**BET3 Trafficking protein particle complex subunit BET3, Saccharomyces cerevisiae [P36149]**

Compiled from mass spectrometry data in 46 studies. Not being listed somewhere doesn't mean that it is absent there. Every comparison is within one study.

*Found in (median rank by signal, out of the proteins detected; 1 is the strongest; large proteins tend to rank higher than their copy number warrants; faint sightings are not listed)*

- cultured cells — #1700 of 3800 (43 studies, middle half 1300 to 2100)

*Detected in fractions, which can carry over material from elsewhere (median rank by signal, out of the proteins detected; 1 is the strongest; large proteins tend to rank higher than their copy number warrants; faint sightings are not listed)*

- cultured cells, 24,000 g pellet — #840 of 3400 (1 study)
- cultured cells, 78,000 g pellet — #790 of 2800 (1 study)

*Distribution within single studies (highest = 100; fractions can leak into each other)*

- fractions of cultured cells: ER membranes, Rtn1 immunoisolation 100, crude membranes 77, whole 54, carbonate-washed membranes 43
- fractions of cultured cells: 24,000 g pellet 100, 78,000 g pellet 89, 12,000 g pellet 64, 6,000 g pellet 26, down to cytosol 15

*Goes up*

- Saccharomyces cerevisiae chemostat cultures at dilution rate 0.2 per hour; nitrogen limitation (C/N 30) vs carbon limitation: 1.5-fold (n=2)
- Saccharomyces cerevisiae chemostat cultures at dilution rate 0.2 per hour; nitrogen limitation (C/N 50) vs carbon limitation: 1.5-fold (n=2)

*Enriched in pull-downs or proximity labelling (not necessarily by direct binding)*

- cobalt-affinity pull-downs from UV-irradiated Saccharomyces cerevisiae W303 cells; His-Hsc82 pull-down vs untagged strain pull-down: quantified only in His-Hsc82 WT (n=3)
- GFP-trap pull-downs from Saccharomyces cerevisiae W303 cells; Mcm4-GFP pull-down vs untagged control, both with MMS: quantified only in Mcm4-GFP, MMS (n=3)
- anti-GFP pull-downs from phosphate-starved Saccharomyces cerevisiae cells; GFP-Atg11 pull-down vs GFP alone: quantified only in Atg11 with Pho81 (n=4)